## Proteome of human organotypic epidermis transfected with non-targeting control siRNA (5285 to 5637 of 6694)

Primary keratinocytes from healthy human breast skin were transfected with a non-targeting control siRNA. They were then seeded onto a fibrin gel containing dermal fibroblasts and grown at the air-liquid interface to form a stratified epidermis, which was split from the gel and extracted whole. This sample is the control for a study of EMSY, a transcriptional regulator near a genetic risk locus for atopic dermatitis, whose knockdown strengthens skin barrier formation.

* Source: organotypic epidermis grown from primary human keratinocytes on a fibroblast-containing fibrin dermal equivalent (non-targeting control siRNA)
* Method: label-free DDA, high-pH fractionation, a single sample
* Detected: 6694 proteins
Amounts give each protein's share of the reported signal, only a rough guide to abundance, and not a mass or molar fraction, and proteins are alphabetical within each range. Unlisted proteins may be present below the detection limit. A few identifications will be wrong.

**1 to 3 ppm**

* A0A088A637
* A0A088AJL9
* A0A0R4IHV1
* AAK1
* ACER3
* ACSS1
* ACTR8
* ACVR1
* AFAP1
* AHDC1
* AK6
* ALG8
* ALKBH3
* ALKBH5
* ALS2
* ANKRD13D
* ANKRD49
* ANKRD52
* ANPEP
* ANTXR2
* ARFGAP3
* ARHGEF11
* ATF6B
* ATP11A
* ATP13A3
* ATP9B
* AUH
* B3GNT2
* BCAM
* BGN
* BRAF
* BRD7
* CABIN1
* CAMLG
* CAMSAP1
* CAPN15
* CCM2
* CCNDBP1
* CCNL1
* CD276
* CDC123
* CDK17
* CEBPB
* CEP170
* CERS6
* CFLAR
* CGGBP1
* CHMP6
* CHRAC1
* CHST11
* CIAO3
* CIP29
* CLN8
* CLP1
* CLTCL1
* CNPY4
* CNST
* COPS9
* COQ5
* CREBBP
* CSGALNACT1
* CTSL
* CXCL16
* CXCL5
* CXorf38
* CYB5R4
* DCN
* DCUN1D3
* DDHD1
* DDHD2
* DEF6
* DEF8
* DENND11
* DIPK2A
* DLG5
* DNAJC25
* DNAJC30
* DNM3
* DPAGT1
* DRAP1
* DSE
* DUSP10
* EEPD1
* EI24
* ELOVL7
* EMC9
* EPHB6
* EXT1
* FAM89B
* FBXW9
* FEM1C
* FERRY3
* FGD3
* FGGY
* FIG4
* FLRT2
* FN3K
* FPGS
* FRY
* FURIN
* FZD7
* FZR1
* GATB
* GBP4
* GCAT
* GCFC2
* GDAP1
* GGA2
* GGT6
* Gid4
* GLCE
* GPR155
* GRIP1
* GRK6
* GTPBP8
* GULP1
* HAUS3
* HEATR6
* HELZ
* HMGCR
* HPF1
* HPS3
* HSD3B7
* HSPBAP1
* IFI27
* IFT27
* IL37
* ILRUN
* INPP4A
* ISCU
* ISG20
* ITPK1
* ITPR1
* IVD
* JAG1
* K2H891
* KAT7
* KCNK1
* KIF2A
* KLF5
* KLHL11
* KLHL36
* KLHL42
* KLHL9
* KSR1
* L3HYPDH
* LBH
* LIMK1
* LIPH
* LSM14A
* MAGED2
* MALSU1
* Mapk9
* MARCHF6
* MAST3
* MED19
* MED8
* METTL5
* MGAT5
* MICAL3
* MIEF2
* MINDY2
* MINDY3
* MMP2
* MNAT1
* MOB3A
* MORC2
* MPC2
* MRPL53
* MRPS14
* MRTFB
* MSI2
* MYO1F
* NAA20
* NACC1
* NARF
* NCOA4
* NECAP1
* NELFE
* NFATC2IP
* NFKBIE
* NFRKB
* NGDN
* NGLY1
* NKTR
* NOA1
* NQO2
* NR2F2
* NRP1
* NSMCE1
* NTAN1
* NTMT1
* NUDT18
* OGFOD1
* ORAI1
* ORC3
* OSGEPL1
* OTUD6B
* PARL
* PAXX
* PCIF1
* PCNT
* PCOLCE
* PDCD2
* PDE4DIP
* PDSS2
* PFKFB3
* PGAP1
* PGPEP1
* PHRF1
* PICK1
* PIP4K2A
* PLA2G15
* PLAAT3
* PLCD3
* POLD1
* POLR3A
* POMGNT2
* POP4
* PPP2R5B
* PRCC
* RAB39A
* RABL2B/RABL2A
* RAD9A
* RALBP1
* RALGPS2
* RAPGEF2
* RAPGEF6
* RBCK1
* RBM33
* RBM45
* RBSN
* RCN3
* REEP5
* RFC3
* RFC4
* RGP1
* RGPD8/RGPD5
* RGS20
* RHBDD1
* RHBDF1
* RIOK2
* RIOX1
* RIPK4
* RIPOR1
* RND3
* RNF11
* RNF145
* RNMT
* RTL8C/RTL8B
* S100A3
* SAMTOR
* SCAP
* SCO2
* SEC11C
* SECISBP2L
* SEMA3F
* SEMA7A
* SENP1
* SENP7
* SENP8
* SEPT8
* SERINC3
* SGK1
* SH2B1
* SH3BP4
* SH3D19
* SH3YL1
* SHMT1
* SIN3B
* SLC25A26
* SLC28A3
* SLC30A6
* SLC36A1
* SLC4A11
* SLC5A6
* SMAD1
* SMAP1
* SMG6
* SMTN
* SNAP47
* SORL1
* SPEN
* SPOUT1
* SRD5A1
* SREBF2
* SRSF4
* SSR3
* ST3GAL4
* STAU2
* STRA6
* STRIP2
* SULT1E1
* SUOX
* SUZ12
* SYNPO
* TAF5
* TARBP1
* TAX1BP1
* TDRKH
* TENT4B
* TFB2M
* TFCP2L1
* TGFB1I1
* THTPA
* TMCO3
* TMEM126B
* TMEM135
* TMEM160
* TMEM161A
* TMEM177
* TMEM186
* TMEM259
* TMEM97
* TMUB2
* TNFAIP3
* TNKS
* TNRC6B
* TOX4
* TRAF4
* TRAK1
* TRIM3
* TRIM62
* TSC22D4
* TTC17
* TTF2
* TUBGCP4
* TVP23C/TVP23B
* TXLNA
* TXLNG/TXLNGY
* UCHL1
* UNC13D
* UNG
* UPF3B
* UPRT
* USP11
* USP2
* USP28
* USP32
* UTP18
* W6LGI6
* WDFY2
* WDR4
* WDR53
* WIPF2
* YIPF4
* ZFAND1
* ZFP36L1
* ZFYVE19
* ZFYVE9
* ZNF217
* ZNF579
* ZNF609